== Drosophila melanogaster Dmel\CG1637 (Purple acid phosphatase) ==

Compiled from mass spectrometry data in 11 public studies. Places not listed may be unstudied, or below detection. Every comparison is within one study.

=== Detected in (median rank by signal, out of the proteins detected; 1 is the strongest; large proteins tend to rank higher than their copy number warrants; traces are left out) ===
- midgut: rank 650 of 2400 (1 study)
- prepupa: rank 1300 of 6900 (1 study)
- larva: rank 1400 of 5100 (2 studies, 1300 to 1600)
- head: rank 2000 of 5300 (3 studies, 1500 to 2100)
- flight muscle: rank 1400 of 2200 (1 study)
- testis: rank 2900 of 5700 (1 study)

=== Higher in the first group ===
- salm knockdown vs wild type, in indirect flight muscles of adult Drosophila melanogaster: 1.5x (n=2)

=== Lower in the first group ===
- POLγ exonuclease-deficient mtDNA mutator vs tamas wild-type control, in fat body of third instar Drosophila melanogaster larvae: 4.4x (n=4)
- P. entomophila infection (16 h) vs uninfected, in dissected guts of adult male Drosophila melanogaster: 2.9x (n=5)
- P. entomophila infection (16 h) vs uninfected, in dissected guts of adult female Drosophila melanogaster: 4.9x (n=5)
- POLγ exonuclease-deficient mtDNA mutator vs tamas wild-type control, in whole third instar Drosophila melanogaster larvae: 2.5x (n=4)

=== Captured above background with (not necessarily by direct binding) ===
- Shu-FLAG pull-down vs luciferase-FLAG pull-down, in anti-FLAG pull-downs from Drosophila melanogaster OSCs expressing Shu-FLAG vs anti-FLAG pull-downs from Drosophila melanogaster OSCs expressing luciferase-FLAG: quantified only in Shu-FLAG (n=3)